Phragmoplastin DRP1C (DRP1C), Arabidopsis thaliana

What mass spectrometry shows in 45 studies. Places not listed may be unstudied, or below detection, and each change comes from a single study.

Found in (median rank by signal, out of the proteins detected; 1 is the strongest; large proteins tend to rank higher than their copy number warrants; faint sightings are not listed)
mature pollen — no. 320 of 3700 (1 study)
root — no. 670 of 5700 (6 studies, 480 to 1800)
leaf trichomes — no. 390 of 940 (1 study)
cultured cells — no. 1200 of 5100 (2 studies, 480 to 1900)
cell suspension culture — no. 1200 of 4800 (1 study)
leaf epidermis (Arabidopsis thaliana with Fusarium graminearum) — no. 1200 of 3600 (1 study)
shoot — no. 1400 of 4400 (5 studies, 930 to 2000)
leaf epidermis — no. 1500 of 3700 (1 study)
seedling — no. 1600 of 3900 (16 studies, middle half 1200 to 1900)
whole plant — no. 1800 of 4600 (5 studies, 980 to 2900)
leaf — no. 1600 of 3100 (4 studies, 780 to 2000)
rosette — no. 2200 of 4600 (2 studies, 1700 to 2700)
seed — no. 4100 of 7800 (1 study)

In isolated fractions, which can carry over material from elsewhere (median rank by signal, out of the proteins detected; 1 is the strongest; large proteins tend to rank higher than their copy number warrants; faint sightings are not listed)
inflorescence, nuclei-enriched extract — no. 120 of 3200 (1 study)
root, plasma membrane — no. 200 of 4800 (1 study)
leaf, cell wall — no. 180 of 2300 (1 study)
seed, polysomes — no. 1400 of 5300 (1 study)
seed, monosomes — no. 1800 of 6300 (1 study)

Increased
seeds of Arabidopsis thaliana accession Col-0 | imbibed (48 h) vs after-ripened seeds, monosomal fraction | 2.6x (n=3)
6-day-old Arabidopsis thaliana gun1-102 mutant seedlings | lincomycin vs untreated, in gun1-102 mutant | 1.7x (n=3)
shoots of 14-day-old Arabidopsis thaliana seedlings grown on MS Gelzan plates | proUBQ10::sfGFP-MfnG (OMY-producing) vs wild type | 1.8x (n=3)

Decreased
seeds of Arabidopsis thaliana accession Cvi-0 vs seeds of Arabidopsis thaliana accession Col-0 | Cvi-0 vs Col-0, imbibed seeds, monosomal fraction | 4.4x (n=3)
seeds of Arabidopsis thaliana accession Cvi-0 vs seeds of Arabidopsis thaliana accession Col-0 | Cvi-0 vs Col-0, imbibed seeds, polysomal fraction | 6.6x (n=3)
Arabidopsis thaliana Col-0 plants | carbon starvation vs control with carbon | 1.8x (n=4)
Arabidopsis thaliana Col-0 plants | nitrogen starvation vs control with nitrogen | 1.6x (n=4)
Arabidopsis thaliana plants | carbon starvation vs control with carbon, in atg5 knockout | 1.7x (n=4)
Arabidopsis thaliana plants | nitrogen starvation vs control with nitrogen, in atg5 knockout | 2.1x (n=4); this study has 4 more such comparisons

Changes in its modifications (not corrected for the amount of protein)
K547 ubiquitination (K-ε-GG) (Q8LF21): 10-day-old Arabidopsis thaliana seedlings | dexamethasone (10 µM, 6 h, VND7 induction) vs mock, in VND7-VP16-GR line | quantified only in VND7 DEX (n=4)